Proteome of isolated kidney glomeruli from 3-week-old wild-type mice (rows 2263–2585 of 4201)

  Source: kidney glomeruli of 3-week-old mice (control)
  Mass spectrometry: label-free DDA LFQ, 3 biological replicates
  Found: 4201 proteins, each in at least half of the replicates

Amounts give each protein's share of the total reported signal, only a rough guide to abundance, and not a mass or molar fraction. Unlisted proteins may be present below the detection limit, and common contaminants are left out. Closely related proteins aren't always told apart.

Symbol	Accession	Description	Abundance (ppm)	Seen in
Cdc42ep1	Q91W92	Cdc42 effector protein 1	37	3/3
Mrps35	Q8BJZ4	Small ribosomal subunit protein mS35	37	3/3
Pde3a	Q9Z0X4	cGMP-inhibited 3',5'-cyclic phosphodiesterase 3A	37	3/3
Ado	Q6PDY2	2-aminoethanethiol dioxygenase	37	3/3
Rapgef3	Q8VCC8	Rap guanine nucleotide exchange factor 3	37	3/3
Tes	P47226	Testin	37	3/3
Thoc2	B1AZI6	THO complex subunit 2	37	3/3
Lgmn	O89017	Legumain	37	3/3
Ufl1	Q8CCJ3	E3 UFM1-protein ligase 1	37	3/3
Taco1	Q8K0Z7	Translational activator of cytochrome c oxidase 1	37	3/3
Phactr4	Q501J7	Phosphatase and actin regulator 4	37	3/3
Dnajc10	Q9DC23	DnaJ homolog subfamily C member 10	37	3/3
Septin10	Q8C650	Septin-10	37	3/3
Mgst1	Q91VS7	Microsomal glutathione S-transferase 1	37	3/3
Ap3m1	Q9JKC8	AP-3 complex subunit mu-1	36	3/3
Acsl4	Q9QUJ7	Long-chain-fatty-acid--CoA ligase 4	36	3/3
Vac14	Q80WQ2	Protein VAC14 homolog	36	3/3
Lyz2	P08905	Lysozyme C-2	36	3/3
Ndufaf1	Q9CWX2	Complex I intermediate-associated protein 30, mitochondrial	36	3/3
Tecpr1	Q80VP0	Tectonin beta-propeller repeat-containing protein 1	36	3/3
Mrpl49	Q9CQ40	Large ribosomal subunit protein mL49	36	3/3
Casp8	O89110	Caspase-8	36	3/3
Xab2	Q9DCD2	Pre-mRNA-splicing factor SYF1	36	3/3
Rbmxl1	Q91VM5	RNA binding motif protein, X-linked-like-1	36	3/3
Snw1	Q9CSN1	SNW domain-containing protein 1	36	3/3
Ddx19b	Q8R3C7	RNA helicase	36	3/3
Gmpr2	Q99L27	GMP reductase 2	36	3/3
Osbpl9	A2A8Z1	Oxysterol-binding protein-related protein 9	36	3/3
Nfic	P70255	Nuclear factor 1 C-type	36	3/3
Tsnax	Q9QZE7	Translin-associated protein X	36	3/3
Pcbd2	Q9CZL5	Pterin-4-alpha-carbinolamine dehydratase 2	36	3/3
Htra2	Q9JIY5	Serine protease HTRA2, mitochondrial	36	3/3
Actr1b	Q8R5C5	Beta-centractin	36	3/3
Mrpl22	Q8BU88	Large ribosomal subunit protein uL22m	36	3/3
Slc5a8	Q8BYF6	Sodium-coupled monocarboxylate transporter 1	36	3/3
Mrpl11	Q9CQF0	Large ribosomal subunit protein uL11m	36	3/3
Esam	Q925F2	Endothelial cell-selective adhesion molecule	36	3/3
Qprt	Q91X91	Nicotinate-nucleotide pyrophosphorylase [carboxylating]	36	3/3
Tsg101	Q61187	Tumor susceptibility gene 101 protein	36	3/3
Slc12a7	Q9WVL3	Solute carrier family 12 member 7	36	3/3
Mrpl2	Q9D773	Large ribosomal subunit protein uL2m	36	3/3
Pml	Q60953	Protein PML	36	3/3
Mrps30	Q9D0G0	Large ribosomal subunit protein mL65	35	3/3
Tbl1x	Q9QXE7	F-box-like/WD repeat-containing protein TBL1X	35	3/3
Napg	Q9CWZ7	Gamma-soluble NSF attachment protein	35	3/3
Entpd1	P55772	Ectonucleoside triphosphate diphosphohydrolase 1	35	3/3
Ciapin1	Q8WTY4	Anamorsin	35	3/3
Sema3g	Q4LFA9	Semaphorin-3G	35	3/3
Snu13	Q9D0T1	NHP2-like protein 1	35	3/3
Nfkb1	P25799	Nuclear factor NF-kappa-B p105 subunit	35	3/3
Clpb	Q60649	Mitochondrial disaggregase	35	3/3
Ppp4r3a	Q6P2K6	Serine/threonine-protein phosphatase 4 regulatory subunit 3A	35	3/3
Slc25a21	Q8BZ09	Mitochondrial 2-oxodicarboxylate carrier	35	3/3
Pik3r1	P26450	Phosphatidylinositol 3-kinase regulatory subunit alpha	35	3/3
Skic3	F8VPK0	Superkiller complex protein 3	35	3/3
Vbp1	P61759	Prefoldin subunit 3	35	3/3
Snta1	Q61234	Alpha-1-syntrophin	35	3/3
Basp1	Q91XV3	Brain acid soluble protein 1	35	3/3
Sigirr	Q9JLZ8	Single Ig IL-1-related receptor	35	3/3
Usp4	P35123	Ubiquitin carboxyl-terminal hydrolase 4	35	3/3
Slc5a10	Q5SWY8	Sodium/mannose cotransporter SLC5A10	35	3/3
Nploc4	P60670	Nuclear protein localization protein 4 homolog	35	3/3
Emc3	Q99KI3	ER membrane protein complex subunit 3	35	3/3
Enpp3	Q6DYE8	Ectonucleotide pyrophosphatase/phosphodiesterase family member 3	35	3/3
Cpne2	P59108	Copine-2	35	3/3
Herc4	Q6PAV2	Probable E3 ubiquitin-protein ligase HERC4	35	3/3
Galnt2	Q6PB93	Polypeptide N-acetylgalactosaminyltransferase 2	35	3/3
Stmn1	P54227	Stathmin	35	3/3
Pmpcb	Q9CXT8	Mitochondrial-processing peptidase subunit beta	35	3/3
Ca14	Q9WVT6	Carbonic anhydrase 14	35	3/3
Fn3krp	Q8K274	Ketosamine-3-kinase	35	3/3
Man2c1	Q91W89	Alpha-mannosidase 2C1	35	3/3
Rdh16	O54909	Retinol dehydrogenase 16	35	3/3
Limch1	Q3UH68	LIM and calponin homology domains-containing protein 1	34	3/3
Slc43a2	Q8CGA3	Large neutral amino acids transporter small subunit 4	34	3/3
Gak	Q99KY4	Cyclin-G-associated kinase	34	3/3
Gapvd1	Q6PAR5	GTPase-activating protein and VPS9 domain-containing protein 1	34	3/3
Map3k20	Q9ESL4	Mitogen-activated protein kinase kinase kinase 20	34	3/3
Dhtkd1	A2ATU0	2-oxoadipate dehydrogenase complex component E1	34	3/3
Apip	Q9WVQ5	Methylthioribulose-1-phosphate dehydratase	34	3/3
Pts	Q9R1Z7	6-pyruvoyl tetrahydrobiopterin synthase	34	3/3
Agfg1	Q8K2K6	Arf-GAP domain and FG repeat-containing protein 1	34	3/3
Mal2	Q8BI08	Protein MAL2	34	3/3
Gns	Q8BFR4	N-acetylglucosamine-6-sulfatase	34	3/3
Slc4a7	Q8BTY2	Sodium bicarbonate cotransporter 3	34	2/3
Fkbp10	Q61576	Peptidyl-prolyl cis-trans isomerase FKBP10	34	3/3
Adss1	P28650	Adenylosuccinate synthetase isozyme 1	34	3/3
Mfn1	Q811U4	Mitofusin-1	34	3/3
Smu1	Q3UKJ7	WD40 repeat-containing protein SMU1	34	3/3
Mrps15	Q9DC71	Small ribosomal subunit protein uS15m	34	3/3
Mgat2	Q921V5	Alpha-1,6-mannosyl-glycoprotein 2-beta-N-acetylglucosaminyltransferase	34	3/3
Lxn	P70202	Latexin	34	3/3
Stxbp2	Q64324	Syntaxin-binding protein 2	34	3/3
Golga4	Q91VW5	Golgin subfamily A member 4	34	3/3
Lsm2	O35900	U6 snRNA-associated Sm-like protein LSm2	34	3/3
Slc4a1	P04919	Band 3 anion transport protein	34	3/3
S100a13	P97352	Protein S100-A13	34	3/3
Clasp1	E9Q6L0	CLIP-associating protein 1	34	3/3
Plrg1	Q922V4	Pleiotropic regulator 1	33	3/3
Cnpy3	Q9DAU1	Protein canopy homolog 3	33	3/3
Frem2	Q6NVD0	FRAS1-related extracellular matrix protein 2	33	3/3
Stag1	Q9D3E6	Cohesin subunit SA-1	33	3/3
Usp15	Q8R5H1	Ubiquitin carboxyl-terminal hydrolase 15	33	3/3
Aldh16a1	Q571I9	Aldehyde dehydrogenase family 16 member A1	33	3/3
Gde1	Q9JL56	Glycerophosphodiester phosphodiesterase 1	33	3/3
Smarcd2	Q99JR8	SWI/SNF-related matrix-associated actin-dependent regulator of chromatin subfamily D member 2	33	3/3
Gyg1	Q9R062	Glycogenin-1	33	3/3
Yme1l1	O88967	ATP-dependent zinc metalloprotease YME1L1	33	3/3
Pak1	O88643	Serine/threonine-protein kinase PAK 1	33	3/3
Marchf5	Q3KNM2	E3 ubiquitin-protein ligase MARCHF5	33	3/3
Nutf2	P61971	Nuclear transport factor 2	33	3/3
Dhx30	Q99PU8	ATP-dependent RNA helicase DHX30	33	3/3
Txlna	Q6PAM1	Alpha-taxilin	33	3/3
Micos13	Q8R404	MICOS complex subunit MIC13	33	2/3
Exoc8	Q6PGF7	Exocyst complex component 8	33	3/3
P2rx1	P51576	P2X purinoceptor 1	33	3/3
Cmas	Q99KK2	N-acylneuraminate cytidylyltransferase	33	3/3
Coq5	Q9CXI0	2-methoxy-6-polyprenyl-1,4-benzoquinol methylase, mitochondrial	33	3/3
Kctd12b	Q8C7J6	Potassium channel tetramerisation domain containing 12b	33	3/3
Clcnkb	Q9WUB6	Chloride channel protein ClC-Kb	33	3/3
Aprt	P08030	Adenine phosphoribosyltransferase	33	3/3
Mcm6	P97311	DNA replication licensing factor MCM6	33	3/3
Prune1	Q8BIW1	Exopolyphosphatase PRUNE1	33	3/3
Ghitm	Q91VC9	Growth hormone-inducible transmembrane protein	33	3/3
Sf3a2	Q62203	Splicing factor 3A subunit 2	33	3/3
Mcts1	Q9DB27	Malignant T-cell-amplified sequence 1	33	3/3
Cpped1	Q8BFS6	Serine/threonine-protein phosphatase CPPED1	33	3/3
Bax	Q07813	Apoptosis regulator BAX	32	3/3
Abhd16a	Q9Z1Q2	Phosphatidylserine lipase ABHD16A	32	3/3
Ppox	P51175	Protoporphyrinogen oxidase	32	3/3
Usp39	Q3TIX9	Ubiquitin carboxyl-terminal hydrolase 39	32	3/3
Golga3	P55937	Golgin subfamily A member 3	32	3/3
Lims2	Q91XD2	LIM and senescent cell antigen-like-containing domain protein 2	32	3/3
Sncg	Q9Z0F7	Gamma-synuclein	32	3/3
Gsta3	P30115	Glutathione S-transferase A3	32	3/3
Plod1	Q9R0E2	Procollagen-lysine,2-oxoglutarate 5-dioxygenase 1	32	3/3
Ube2z	Q3UE37	Ubiquitin-conjugating enzyme E2 Z	32	3/3
Plcd1	Q8R3B1	1-phosphatidylinositol 4,5-bisphosphate phosphodiesterase delta-1	32	3/3
Rela	Q04207	Transcription factor p65	32	3/3
Map2k2	Q63932	Dual specificity mitogen-activated protein kinase kinase 2	32	3/3
Tbrg4	Q91YM4	FAST kinase domain-containing protein 4	32	3/3
Celf1	P28659	CUGBP Elav-like family member 1	32	3/3
Ncbp1	Q3UYV9	Nuclear cap-binding protein subunit 1	32	3/3
Nck1	Q99M51	SH2/SH3 adapter protein Nck1	32	3/3
Csnk2a2	O54833	Casein kinase II subunit alpha'	32	3/3
Snx4	Q91YJ2	Sorting nexin-4	32	3/3
Lgals3bp	Q07797	Galectin-3-binding protein	32	3/3
Rdh16f2	Q8K3M1	Cis-retinol/3alpha hydroxysterol short-chain dehydrogenase-like protein	32	3/3
Cpd	O89001	Carboxypeptidase D	32	3/3
Rab22a	P35285	Ras-related protein Rab-22A	32	3/3
Pgam5	Q8BX10	Serine/threonine-protein phosphatase PGAM5, mitochondrial	32	3/3
Abr	Q5SSL4	Active breakpoint cluster region-related protein	32	3/3
Cars1	Q9ER72	Cysteine--tRNA ligase, cytoplasmic	32	3/3
Sptlc1	O35704	Serine palmitoyltransferase 1	32	3/3
Nup98	Q6PFD9	Nuclear pore complex protein Nup98-Nup96	32	3/3
Ranbp3	Q9CT10	Ran-binding protein 3	32	3/3
Copz1	P61924	Coatomer subunit zeta-1	31	3/3
Mia3	Q8BI84	Transport and Golgi organization protein 1 homolog	31	3/3
Supt6h	Q62383	Transcription elongation factor SPT6	31	3/3
Lancl1	O89112	Glutathione S-transferase LANCL1	31	3/3
Pin1	Q9QUR7	Peptidyl-prolyl cis-trans isomerase NIMA-interacting 1	31	3/3
Brcc3	P46737	Lys-63-specific deubiquitinase BRCC36	31	3/3
Anapc2	Q8BZQ7	Anaphase-promoting complex subunit 2	31	3/3
Aimp1	P31230	Aminoacyl tRNA synthase complex-interacting multifunctional protein 1	31	3/3
Ttll12	Q3UDE2	Tubulin--tyrosine ligase-like protein 12	31	3/3
Nxf1	Q99JX7	Nuclear RNA export factor 1	31	3/3
Mipep	A6H611	Mitochondrial intermediate peptidase	31	3/3
Spcs2	Q9CYN2	Signal peptidase complex subunit 2	31	3/3
Sephs2	P97364	Selenide, water dikinase 2	31	3/3
Aip	O08915	AH receptor-interacting protein	31	3/3
Bckdk	O55028	Branched-chain alpha-ketoacid dehydrogenase kinase	31	3/3
Map2k4	P47809	Dual specificity mitogen-activated protein kinase kinase 4	31	3/3
Tbl2	Q9R099	Transducin beta-like protein 2	31	3/3
Dhx29	Q6PGC1	ATP-dependent RNA helicase DHX29	31	3/3
Dock9	Q8BIK4	Dedicator of cytokinesis protein 9	31	3/3
Mif	P34884	Macrophage migration inhibitory factor	31	3/3
Tbc1d9b	Q5SVR0	TBC1 domain family member 9B	31	3/3
Mbnl2/Mbnl1	Q8C181	Muscleblind-like protein 2	31	3/3
Dnajb1	Q9QYJ3	DnaJ homolog subfamily B member 1	31	3/3
Ppp6c	Q9CQR6	Serine/threonine-protein phosphatase 6 catalytic subunit	31	3/3
Baiap2	Q8BKX1	BAR/IMD domain-containing adapter protein 2	31	3/3
Lrch1	P62046	Leucine-rich repeat and calponin homology domain-containing protein 1	31	3/3
Rabgap1	A2AWA9	Rab GTPase-activating protein 1	31	3/3
Nt5c2	Q3V1L4	Cytosolic purine 5'-nucleotidase	31	3/3
Nhp2	Q9CRB2	H/ACA ribonucleoprotein complex subunit 2	31	3/3
Gabarapl2/Gabarap	P60521	Gamma-aminobutyric acid receptor-associated protein-like 2	31	2/3
Cirbp	P60824	Cold-inducible RNA-binding protein	31	3/3
Nbea	Q9EPN1	Neurobeachin	31	3/3
Ap1m2	A0A0R4J1L4	AP-1 complex subunit mu-2	31	3/3
Rbp1	Q00915	Retinol-binding protein 1	31	3/3
Scyl2	Q8CFE4	SCY1-like protein 2	31	3/3
Prrc1	Q3UPH1	Protein PRRC1	30	3/3
Inpp1	P49442	Inositol polyphosphate 1-phosphatase	30	3/3
Polr2g	P62488	DNA-directed RNA polymerase II subunit RPB7	30	3/3
Fgg	Q8VCM7	Fibrinogen gamma chain	30	3/3
Phyh	O35386	Phytanoyl-CoA dioxygenase, peroxisomal	30	3/3
Sec24b	Q80ZX0	SEC24 homolog B, COPII coat complex component	30	3/3
Mrps22	Q9CXW2	Small ribosomal subunit protein mS22	30	3/3
Gpm6a	P35802	Neuronal membrane glycoprotein M6-a	30	2/3
Ecsit	Q9QZH6	Evolutionarily conserved signaling intermediate in Toll pathway, mitochondrial	30	3/3
Specc1	A0A0J9YUR2	Sperm antigen with calponin homology and coiled-coil domains 1	30	3/3
Gas2	P11862	Growth arrest-specific protein 2	30	3/3
Fyco1	Q8VDC1	FYVE and coiled-coil domain-containing protein 1	30	3/3
Cox20	Q9D7J4	Cytochrome c oxidase assembly protein COX20, mitochondrial	30	3/3
Slc6a20b/Slc6a20a	O88575	Sodium- and chloride-dependent transporter XTRP3B	30	3/3
Xrcc6	P23475	X-ray repair cross-complementing protein 6	30	3/3
Urod	P70697	Uroporphyrinogen decarboxylase	30	3/3
P3h2	Q8CG71	Prolyl 3-hydroxylase 2	30	3/3
Arfgap2	Q99K28	ADP-ribosylation factor GTPase-activating protein 2	30	3/3
Rab12	P35283	Ras-related protein Rab-12	30	3/3
Snx7	Q9CY18	Sorting nexin-7	30	3/3
Ik	Q9Z1M8	Protein Red	30	3/3
Arhgap35	Q91YM2	Rho GTPase-activating protein 35	30	3/3
Cr1l	Q64735	Complement component receptor 1-like protein	30	3/3
Cox7a2	P48771	Cytochrome c oxidase subunit 7A2, mitochondrial	30	3/3
Cdipt	Q8VDP6	CDP-diacylglycerol--inositol 3-phosphatidyltransferase	30	3/3
Washc4	Q3UMB9	WASH complex subunit 4	30	3/3
Ighm	P01872	Immunoglobulin heavy constant mu	30	3/3
Stk38	Q91VJ4	Serine/threonine-protein kinase 38	30	3/3
Trim47	Q8C0E3	E3 ubiquitin-protein ligase TRIM47	30	3/3
Mrpl9	Q99N94	Large ribosomal subunit protein bL9m	30	3/3
Srp54	P14576	Signal recognition particle subunit SRP54	30	3/3
Scly	Q9JLI6	Selenocysteine lyase	30	3/3
Fbxo22	Q78JE5	F-box only protein 22	30	3/3
Pnpla8	Q8K1N1	Calcium-independent phospholipase A2-gamma	30	2/3
Cnpy4	Q8BQ47	Protein canopy homolog 4	30	3/3
Efl1	Q8C0D5	Elongation factor-like GTPase 1	30	3/3
Ndufaf4	Q9D1H6	NADH dehydrogenase [ubiquinone] 1 alpha subcomplex assembly factor 4	29	3/3
Preb	Q9WUQ2	Guanine nucleotide-exchange factor SEC12	29	3/3
Tollip	Q9QZ06	Toll-interacting protein	29	3/3
Tmem214	Q8BM55	Transmembrane protein 214	29	3/3
Mpi	Q924M7	Mannose-6-phosphate isomerase	29	3/3
Sephs1	Q8BH69	Selenide, water dikinase 1	29	3/3
Rbm22	Q8BHS3	Pre-mRNA-splicing factor RBM22	29	3/3
Dhrs7b	Q99J47	Dehydrogenase/reductase SDR family member 7B	29	3/3
Slc5a12	Q49B93	Sodium-coupled monocarboxylate transporter 2	29	3/3
Rap2a	Q80ZJ1	Ras-related protein Rap-2a	29	3/3
Ube2k	P61087	Ubiquitin-conjugating enzyme E2 K	29	3/3
Cybc1	Q3TYS2	Cytochrome b-245 chaperone 1	29	3/3
Acap2	Q6ZQK5	Arf-GAP with coiled-coil, ANK repeat and PH domain-containing protein 2	29	3/3
Bicd2	Q921C5	Protein bicaudal D homolog 2	29	3/3
Mob4	Q6PEB6	MOB-like protein phocein	29	3/3
Lman2l	P59481	VIP36-like protein	29	3/3
Galnt11	Q921L8	Polypeptide N-acetylgalactosaminyltransferase 11	29	3/3
Mrpl4	Q9DCU6	Large ribosomal subunit protein uL4m	29	3/3
Mecr	Q9DCS3	Enoyl-[acyl-carrier-protein] reductase, mitochondrial	29	3/3
Atrx	Q61687	Transcriptional regulator ATRX	29	3/3
Cgn	P59242	Cingulin	29	3/3
Svil	Q8K4L3	Supervillin	29	3/3
Mrpl37	Q921S7	Large ribosomal subunit protein mL37	29	3/3
Ptpra	P18052	Receptor-type tyrosine-protein phosphatase alpha	29	3/3
Htatsf1	Q8BGC0	17S U2 SnRNP complex component HTATSF1	28	3/3
Spryd4	Q91WK1	SPRY domain-containing protein 4	28	3/3
Cyfip2	Q5SQX6	Cytoplasmic FMR1-interacting protein 2	28	3/3
Itga4	Q00651	Integrin alpha-4	28	3/3
Wdfy1	E9Q4P1	WD repeat and FYVE domain-containing protein 1	28	3/3
Chmp5	Q9D7S9	Charged multivesicular body protein 5	28	3/3
Wdr37	Q8CBE3	WD repeat-containing protein 37	28	3/3
Sp100	O35892	Nuclear autoantigen Sp-100	28	3/3
Pik3r4	Q8VD65	Phosphoinositide 3-kinase regulatory subunit 4	28	3/3
Ctnnbl1	Q9CWL8	Beta-catenin-like protein 1	28	3/3
Pla2g4a	P47713	Cytosolic phospholipase A2	28	3/3
Ppm1h	Q3UYC0	Protein phosphatase 1H	28	3/3
Sel1l	Q9Z2G6	Protein sel-1 homolog 1	28	3/3
Mcm7	Q61881	DNA replication licensing factor MCM7	28	3/3
Fmr1	P35922	Fragile X messenger ribonucleoprotein 1	28	3/3
Mrpl38	Q8K2M0	Large ribosomal subunit protein mL38	28	3/3
Stk24	Q99KH8	Serine/threonine-protein kinase 24	28	3/3
Tfg	Q9Z1A1	TFG protein	28	2/3
Slc27a3	O88561	Long-chain fatty acid transport protein 3	28	3/3
Arl1	P61211	ADP-ribosylation factor-like protein 1	28	3/3
Nisch	Q80TM9	Nischarin	28	3/3
Ptrh2	Q8R2Y8	Peptidyl-tRNA hydrolase 2, mitochondrial	28	2/3
Vps28	Q9D1C8	Vacuolar protein sorting-associated protein 28 homolog	28	3/3
Slc29a1	Q9JIM1	Equilibrative nucleoside transporter 1	28	3/3
Htt	P42859	Huntingtin	28	3/3
Gvin1	Q80SU7	Interferon-induced very large GTPase 1	27	3/3
Lad1	P57016	Ladinin-1	27	3/3
Pvalb	P32848	Parvalbumin alpha	27	3/3
Rpa1	Q8VEE4	Replication protein A 70 kDa DNA-binding subunit	27	3/3
Casp6	O08738	Caspase-6	27	3/3
Fkbp15	Q6P9Q6	FK506-binding protein 15	27	3/3
Sdr39u1	Q5M8N4	Epimerase family protein SDR39U1	27	3/3
Dhx36	Q8VHK9	ATP-dependent DNA/RNA helicase DHX36	27	3/3
Cpsf7	Q8BTV2	Cleavage and polyadenylation specificity factor subunit 7	27	3/3
Homer3	Q99JP6	Homer protein homolog 3	27	3/3
Smap2	Q7TN29	Stromal membrane-associated protein 2	27	3/3
Psmd14	O35593	26S proteasome non-ATPase regulatory subunit 14	27	2/3
Ergic3	Q9CQE7	Endoplasmic reticulum-Golgi intermediate compartment protein 3	27	3/3
Lemd3	Q9WU40	Inner nuclear membrane protein Man1	27	3/3
Sirt5	Q8K2C6	NAD-dependent protein deacylase sirtuin-5, mitochondrial	27	3/3
P3h1	Q3V1T4	Prolyl 3-hydroxylase 1	27	3/3
Gfus	P23591	GDP-L-fucose synthase	27	3/3
Rragc/Rragd	Q99K70	Ras-related GTP-binding protein C	27	3/3
Mapkapk2/Mapkapk3	P49138	MAP kinase-activated protein kinase 2	27	3/3
Prpf4	Q9DAW6	U4/U6 small nuclear ribonucleoprotein Prp4	27	3/3
Mrpl47	Q8K2Y7	Large ribosomal subunit protein uL29m	27	3/3
S100a9	P31725	Protein S100-A9	27	3/3
Bag1	Q60739	BAG family molecular chaperone regulator 1	27	3/3
Diaph2	O70566	Protein diaphanous homolog 2	27	3/3
Taok1	Q5F2E8	Serine/threonine-protein kinase TAO1	27	3/3
Cnot9	Q9JKY0	CCR4-NOT transcription complex subunit 9	27	3/3
Arhgap5	P97393	Rho GTPase-activating protein 5	27	3/3
Romo1	P60603	Reactive oxygen species modulator 1	27	3/3
Plod3	Q9R0E1	Multifunctional procollagen lysine hydroxylase and glycosyltransferase LH3	27	3/3
Gtf3c1	Q8K284	General transcription factor 3C polypeptide 1	27	3/3
Msrb2	Q78J03	Methionine-R-sulfoxide reductase B2, mitochondrial	27	2/3
Adprs	Q8CG72	ADP-ribosylhydrolase ARH3	27	3/3
Cdc42bpa	Q3UU96	Serine/threonine-protein kinase MRCK alpha	27	3/3
Col18a1	P39061	Collagen alpha-1(XVIII) chain	27	3/3
Mcc	G3UW40	Mutated in colorectal cancers	27	3/3
Strip1	Q8C079	Striatin-interacting protein 1	27	3/3
Iscu	Q9D7P6	Iron-sulfur cluster assembly enzyme ISCU	27	3/3
Ada	P03958	Adenosine deaminase	27	3/3
Gabpa	Q00422	GA-binding protein alpha chain	27	3/3
Abcc3	B2RX12	ATP-binding cassette sub-family C member 3	26	3/3
Mindy1	Q76LS9	Ubiquitin carboxyl-terminal hydrolase MINDY-1	26	3/3
Thbs1	P35441	Thrombospondin-1	26	3/3
Ptp4a2	O70274	Protein tyrosine phosphatase type IVA 2	26	3/3
Sumo1	P63166	Small ubiquitin-related modifier 1	26	3/3
Tpd52	Q62393	Tumor protein D52	26	3/3
Elp1	Q7TT37	Elongator complex protein 1	26	3/3
Idi1	P58044	Isopentenyl-diphosphate Delta-isomerase 1	26	3/3